ORC5 (Origin recognition complex subunit 5) in Plasmodium falciparum

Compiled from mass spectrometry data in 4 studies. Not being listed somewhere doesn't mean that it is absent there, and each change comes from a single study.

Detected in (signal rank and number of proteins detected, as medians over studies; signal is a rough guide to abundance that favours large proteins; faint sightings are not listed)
- ookinetes	rank 760 of 1400 (1 study)
- asexual blood stage (Plasmodium falciparum with Homo sapiens)	rank 2500 of 5900 (1 study)
- cultured cells	rank 2200 of 3900 (2 studies, 1900 to 2600)
- gametocytes	rank 3000 of 4300 (1 study)

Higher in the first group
- Plasmodium falciparum gametocytes in cultured human red blood cells | GD1 knockout vs wild type, day 3 | 1.8× (n=5)

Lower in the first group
- Plasmodium falciparum parasites in cultured human red blood cells, whole cell lysate | GID2 knockout vs wild type | 1.8× (n=5)
- Plasmodium falciparum IGP2 gametocytes in cultured human red blood cells | DPL deletion vs wild type, day 6 | 3.8× (n=4)
- Plasmodium falciparum IGP2 gametocytes in cultured human red blood cells | DPL deletion vs wild type, day 9 | 4.1× (n=4)
- Plasmodium falciparum IGP2 gametocytes in cultured human red blood cells | DPL deletion vs wild type, day 12 | 6× (n=4)